**BP1561, Exported protein, Bordetella pertussis**

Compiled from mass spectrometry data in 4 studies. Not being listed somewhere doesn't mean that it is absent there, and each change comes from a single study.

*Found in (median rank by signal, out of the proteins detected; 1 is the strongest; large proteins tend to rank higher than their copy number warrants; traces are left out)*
cultured cells [#560 of 1400 (3 studies, 520 to 800)]

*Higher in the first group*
hfq deletion vs wild type, both in iron-replete medium — Bordetella pertussis Tohama I cultured in Steiner-Scholte medium — 1.5-fold (n=4)
iron-depleted vs iron-replete medium, wild type — Bordetella pertussis Tohama I cultured in Steiner-Scholte medium — 14-fold (n=4)
iron-depleted vs iron-replete medium, hfq mutant — Bordetella pertussis Tohama I cultured in Steiner-Scholte medium — 6.8-fold (n=4)
JN1 rplN 5'-UTR mutant vs wild type — TCA-precipitated culture supernatant of Bordetella pertussis Tohama I grown in Stainer-Scholte medium — 1.8-fold (n=3)

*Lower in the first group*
18 h 45 min vs 12 h of batch culture — Bordetella pertussis Tohama I cells from batch bioreactor cultures in chemically defined Stainer-Scholte-derived medium — 2.6-fold (n=3)